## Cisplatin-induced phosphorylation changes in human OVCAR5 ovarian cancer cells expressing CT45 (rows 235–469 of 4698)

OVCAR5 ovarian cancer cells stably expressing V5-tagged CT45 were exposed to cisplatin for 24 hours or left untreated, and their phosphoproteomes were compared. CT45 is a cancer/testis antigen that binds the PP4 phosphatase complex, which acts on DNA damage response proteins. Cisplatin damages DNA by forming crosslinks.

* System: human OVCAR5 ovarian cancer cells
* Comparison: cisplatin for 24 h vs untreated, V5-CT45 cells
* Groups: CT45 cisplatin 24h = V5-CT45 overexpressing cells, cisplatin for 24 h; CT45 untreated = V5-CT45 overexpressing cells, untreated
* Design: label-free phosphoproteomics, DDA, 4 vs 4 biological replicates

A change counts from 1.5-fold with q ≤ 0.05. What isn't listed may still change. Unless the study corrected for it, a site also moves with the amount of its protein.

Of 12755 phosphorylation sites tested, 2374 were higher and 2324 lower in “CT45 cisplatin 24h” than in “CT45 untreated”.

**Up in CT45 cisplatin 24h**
EIF5B T301 [O60841]: 7.3x; ITPRID2 S1165 [P28290]: 7.3x; AP3D1 S829 [O14617]: 7.2x; TRA2A S14 [Q13595]: 7.2x; FZR1 T32 [Q9UM11]: 7.1x; DENND4C S1003 [Q5VZ89]: 7.1x; RPS6 T241 [P62753]: 7x; EPS15L1 S244 [Q9UBC2]: 7x; ATF7IP S559 [Q6VMQ6]: 6.9x; RBL2 T417 [Q08999]: 6.9x; SRSF2 S206 [Q01130]: 6.9x; CALD1 S724 [Q05682]: 6.8x; NUCKS1 S58 [Q9H1E3]: 6.8x; ITPRID2 S650 [P28290]: 6.8x; ZC3HC1 S410 [Q86WB0]: 6.8x; MORC2 S777 [Q9Y6X9]: 6.8x; CTNND1 S269 [O60716]: 6.7x; MAML1 S529 [Q92585]: 6.7x; MPRIP S365 [Q6WCQ1]: 6.6x.
HSPH1 S557 [Q92598]: 6.6x; KAT7 S56 [O95251]: 6.6x; PMS2/PMS2CL S436 [P54278]: 6.6x; DDX41 S66 [Q9UJV9]: 6.6x; PEAK1 S1036 [Q9H792]: 6.5x; SORBS2 S302 [O94875]: 6.4x; DTNBP1 S316 [Q96EV8]: 6.4x; ZNF318 S1238 [Q5VUA4]: 6.4x; RBL2 S413 [Q08999]: 6.4x; TMEM245 S322 [Q9H330]: 6.4x; RABL6 S471 [Q3YEC7]: 6.3x; NUP35 S66 [Q8NFH5]: 6.3x; TCF20 S640 [Q9UGU0]: 6.3x; CTNNA1 T658 [P35221]: 6.3x; MIS18BP1 S914 [Q6P0N0]: 6.3x; SPG11 S1958 [Q96JI7]: 6.2x; MIER1 S483 [Q8N108]: 6.2x; NPM1 S217 [P06748]: 6.2x; NDRG1 S336 [Q92597]: 6.2x.
HLTF S400 [Q14527]: 6.1x; BUD13 S357 [Q9BRD0]: 6.1x; LAD1 S39 [O00515]: 6.1x; GPATCH1 S6 and/or S8 [Q9BRR8]: 6.1x; EEF2K S474 [O00418]: 6.1x; BAG3 T285 [O95817]: 6.1x; TJP3 S368 [O95049]: 6.1x; NUMA1 S1789 [Q14980]: 6.1x; MORC2 S779 [Q9Y6X9]: 6.1x; XRCC1 T257 [P18887]: 6x; AAK1 S678 [Q2M2I8]: 6x; DTD1 S204 [Q8TEA8]: 6x; WNK1 S2012 [Q9H4A3]: 6x; BRCA1 S1330 [P38398]: 6x; PRCC S241 [Q92733]: 6x; DTNB S535 [O60941]: 5.9x; NFIC S194 [P08651]: 5.9x; IWS1 S196 and/or S198 [Q96ST2]: 5.8x; SRRM1 T872 [Q8IYB3]: 5.8x.
PRP4K S32 [Q13523]: 5.8x; SRRM2 S1421 [Q9UQ35]: 5.8x.

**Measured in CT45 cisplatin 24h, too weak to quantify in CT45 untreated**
BMP2K S1031 [Q9NSY1]: 4/4 replicates; LDB1 S410 [Q86U70]: 4/4 replicates; ARHGEF28 S486 [Q8N1W1]: 4/4 replicates; TBC1D10B T152 [Q4KMP7]: 4/4 replicates; SRSF10 S160 [O75494]: 4/4 replicates; NKRF S429 [O15226]: 4/4 replicates; ZBTB20 S432 [Q9HC78]: 4/4 replicates; TOX4 S181 [O94842]: 4/4 replicates; CERS4 S347 and/or S350 [Q9HA82]: 4/4 replicates; KMT2D S2296 [O14686]: 4/4 replicates; BRCA1 S1280 [P38398]: 4/4 replicates; THUMPD3 T212 [Q9BV44]: 4/4 replicates; A0A0A0MRR2 S15: 4/4 replicates; SYMPK S1259 [Q92797]: 4/4 replicates; PIKFYVE S1549 [Q9Y2I7]: 4/4 replicates; CLASP2 S955 [O75122]: 4/4 replicates; SEPTIN9 T38 [Q9UHD8]: 4/4 replicates; A0A0A0MRR2 S13: 4/4 replicates; UBE3A S218 [Q05086]: 4/4 replicates; BARD1 S184 [Q99728]: 4/4 replicates; SPEN S2481 [Q96T58]: 4/4 replicates; SLC19A3 S212 [Q9BZV2]: 4/4 replicates; NDE1 T246 [Q9NXR1]: 4/4 replicates; PPM1H S124 [Q9ULR3]: 4/4 replicates.
ZFYVE16 S903 [Q7Z3T8]: 4/4 replicates; MAP2 S1786 and/or S1787 [P11137]: 4/4 replicates; ESYT1 S4 [Q9BSJ8]: 4/4 replicates; PLEKHA5 S933 and/or S937 [Q9HAU0]: 4/4 replicates; SHTN1 S532 [A0MZ66]: 4/4 replicates; CERS4 S342 [Q9HA82]: 4/4 replicates; RIF1 S2189 [Q5UIP0]: 4/4 replicates; NDE1 T243 [Q9NXR1]: 4/4 replicates; PLEKHA7 S643 [Q6IQ23]: 4/4 replicates; ARHGAP39 S246 and/or S251 [Q9C0H5]: 4/4 replicates; PNKP T122 [Q96T60]: 4/4 replicates; ZC3H14 S409 [Q6PJT7]: 4/4 replicates; TCP11L2 S50 [Q8N4U5]: 4/4 replicates; TCP11L2 S55 [Q8N4U5]: 4/4 replicates; EIF4ENIF1 S356 [Q9NRA8]: 4/4 replicates; HEATR5B S545 and/or S548 [Q9P2D3]: 4/4 replicates; ZBTB21 S434 [Q9ULJ3]: 4/4 replicates; CHD8 S440 [Q9HCK8]: 4/4 replicates; CLASP2 S952 [O75122]: 4/4 replicates; USP24 S1375 [Q9UPU5]: 4/4 replicates; MYC S308 [P01106]: 4/4 replicates; U2SURP S932 [O15042]: 4/4 replicates; KLC4 S519 [Q9NSK0]: 4/4 replicates; RRBP1 T225 [Q9P2E9]: 4/4 replicates.
HTT S640 [P42858]: 4/4 replicates; URI1 S449 [O94763]: 4/4 replicates; WRAP53 S103 [Q9BUR4]: 4/4 replicates; CAVIN1 S171 and/or S175 [Q6NZI2]: 4/4 replicates; YES1 S40 [P07947]: 4/4 replicates; MORC2 S739 [Q9Y6X9]: 4/4 replicates; RAF1/ARAF S624 [P04049]: 4/4 replicates; TOP2A S1471 [P11388]: 4/4 replicates; LRRC41 S326 [Q15345]: 4/4 replicates; ZHX3 S945 [Q9H4I2]: 4/4 replicates; SRRM2 T2329 [Q9UQ35]: 4/4 replicates.

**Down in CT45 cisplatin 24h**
PICALM S16 [Q13492]: 5.6x; TIMMDC1 S277 [Q9NPL8]: 5.6x; AHNAK S1068 [Q09666]: 5.6x; CIT S440 [O14578]: 5.5x; DCBLD2 S600 [Q96PD2]: 5.5x; ACIN1 S865 [Q9UKV3]: 5.4x; WASHC2C S704 [Q9Y4E1]: 5.4x; ARFIP1 S39 [P53367]: 5.3x; BCAP31 S216 [P51572]: 5.3x; CLDN11 S196 [O75508]: 5.3x; FXR1 S464 [P51114]: 5.3x; RPS7 S119 [P62081]: 5.3x; RPS7 T123 [P62081]: 5.3x; ABI1 S225 [Q8IZP0]: 5.2x; SLMAP S452 [Q14BN4]: 5.2x; RPS27 S78 [P42677]: 5.2x; AHNAK S1452 [Q09666]: 5.1x.
PARG S68 [Q86W56]: 5.1x; PLEC S4382 [Q15149]: 5.1x; CYSRT1 S16 [A8MQ03]: 5x; VCL S721 [P18206]: 5x; PCNP S87 [Q8WW12]: 5x; TMEM131 S1179 [Q92545]: 5x; AHNAK S337 [Q09666]: 5x; UFD1 S299 [Q92890]: 5x; KIF21A S1212 [Q7Z4S6]: 5x; WDR24 S470 [Q96S15]: 4.9x; DSN1 S109 [Q9H410]: 4.9x; RPS27 S11 [P42677]: 4.9x; DBNL S141 [Q9UJU6]: 4.9x; RPUSD2 S68 [Q8IZ73]: 4.9x; AHNAK S5448 [Q09666]: 4.9x; ESCO2 T356 [Q56NI9]: 4.8x; ING5 S148 [Q8WYH8]: 4.8x.
PNN S690 [Q9H307]: 4.8x; FLNB S2107 [O75369]: 4.8x; PGM2 S165 [Q96G03]: 4.8x; SLC19A1 S485 [P41440]: 4.7x; AHNAK S5620 [Q09666]: 4.7x; SLC1A5 S9 [Q15758]: 4.7x; TBC1D15 S70 [Q8TC07]: 4.7x; AHNAK S5641 [Q09666]: 4.6x; ARHGEF40 S866 [Q8TER5]: 4.6x; RBM17 S169 [Q96I25]: 4.5x; SCAMP3 S76 [O14828]: 4.5x; PDLIM2 S266 [Q96JY6]: 4.5x; BTRC S127 [Q9Y297]: 4.4x; EXOC2 S432 [Q96KP1]: 4.4x; DENND4A S1587 [Q7Z401]: 4.4x; BOD1L1 S2964 [Q8NFC6]: 4.4x; AHNAK S4850 [Q09666]: 4.4x.
JPT1 S14 [Q9UK76]: 4.4x; PLA2G4A S729 [P47712]: 4.4x; ESF1 S735 [Q9H501]: 4.4x; CEP170 S1280 [Q5SW79]: 4.4x; ZNF185 S64 [O15231]: 4.4x; CAVIN1 S118 [Q6NZI2]: 4.4x; BLOC1S5 S103 [Q8TDH9]: 4.3x; CDK13 S325 [Q14004]: 4.3x.

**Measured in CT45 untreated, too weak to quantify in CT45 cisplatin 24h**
CAMKK1 S52 [Q8N5S9]: 4/4 replicates; ABI2 T361 [Q9NYB9]: 4/4 replicates; ACBD5 S418 [Q5T8D3]: 4/4 replicates; ZC3H7B S399 [Q9UGR2]: 4/4 replicates; DNTTIP2 S117 [Q5QJE6]: 4/4 replicates; ZNF687 T191 and/or S215 [Q8N1G0]: 4/4 replicates; NOC3L S115 [Q8WTT2]: 4/4 replicates; RYBP S99 [Q8N488]: 4/4 replicates; TERF2 S422 [Q15554]: 4/4 replicates; PLA2G4A S727 [P47712]: 4/4 replicates; RPS8 S160 [P62241]: 4/4 replicates; OSBPL6 S9 [Q9BZF3]: 4/4 replicates; MGA S2127 [Q8IWI9]: 4/4 replicates; TP53BP2 S783 [Q13625]: 4/4 replicates; BRD1 S814 [O95696]: 4/4 replicates; TP53BP1 S1618 [Q12888]: 4/4 replicates; PAPOLG S684 [Q9BWT3]: 4/4 replicates; TXNDC9 S188 [O14530]: 4/4 replicates; RNF168 S470 [Q8IYW5]: 4/4 replicates; CCSAP S145 [Q6IQ19]: 4/4 replicates; H1-0 S5 [P07305]: 4/4 replicates; ASXL2 S562 [Q76L83]: 4/4 replicates; RBBP6 S688 [Q7Z6E9]: 4/4 replicates; STXBP6 S153 [Q8NFX7]: 4/4 replicates; DBN1 S381 [Q16643]: 4/4 replicates; PRPF6 T266 [O94906]: 4/4 replicates; EMD S87 [P50402]: 4/4 replicates; CIC S227 [Q96RK0]: 4/4 replicates; DR1 S4 [Q01658]: 4/4 replicates.
ARHGAP11A S304 [Q6P4F7]: 4/4 replicates; DENND4C S1346 [Q5VZ89]: 4/4 replicates; GPRC5A S345 [Q8NFJ5]: 4/4 replicates; ATRIP S518 [Q8WXE1]: 4/4 replicates; LMO7 S805 [Q8WWI1]: 4/4 replicates; BTF3 S173 [P20290]: 4/4 replicates; ATXN1 S406 [P54253]: 4/4 replicates; LRATD2 S283 [Q96KN1]: 4/4 replicates; GGA3 S425 [Q9NZ52]: 4/4 replicates; NBEAL2 S759 [Q6ZNJ1]: 4/4 replicates; SMPD4 S285 [Q9NXE4]: 4/4 replicates; XAB2 S851 [Q9HCS7]: 4/4 replicates; MKNK2 S437 [Q9HBH9]: 4/4 replicates; EDC4 S6 [Q6P2E9]: 4/4 replicates; GTPBP4 S578 [Q9BZE4]: 4/4 replicates; MAP3K20 S567 [Q9NYL2]: 4/4 replicates; RTKN S232 [Q9BST9]: 4/4 replicates; PRRC2B S120 [Q5JSZ5]: 4/4 replicates; PSMD2 S46 [Q13200]: 4/4 replicates; PAK2 S20 [Q13177]: 4/4 replicates; ARHGEF12 S22 [Q9NZN5]: 4/4 replicates; LSR T316 [Q86X29]: 4/4 replicates; NOP56 S314 [O00567]: 4/4 replicates; KIAA1217 S1030 [Q5T5P2]: 4/4 replicates; KCMF1 S145 [Q9P0J7]: 4/4 replicates; PPP3CB S478 [P16298]: 4/4 replicates; AHNAK S5298 [Q09666]: 4/4 replicates; RASIP1 S322 [Q5U651]: 4/4 replicates; NHERF1 S46 [O14745]: 4/4 replicates.